NOP13, Nop13p in Candida albicans [Q5ADS5]

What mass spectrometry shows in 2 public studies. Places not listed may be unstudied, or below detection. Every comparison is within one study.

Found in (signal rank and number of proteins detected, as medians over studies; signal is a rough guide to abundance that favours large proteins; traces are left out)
cultured cells	rank 1800 of 3800 (2 studies, 1600 to 2000)

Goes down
Candida albicans SC5314 cells; YNB-NAG vs YNB minimal medium: 2.1x (n=4)
Candida albicans SC5314 cells; Lee medium vs YNB minimal medium: 5.1x (n=4)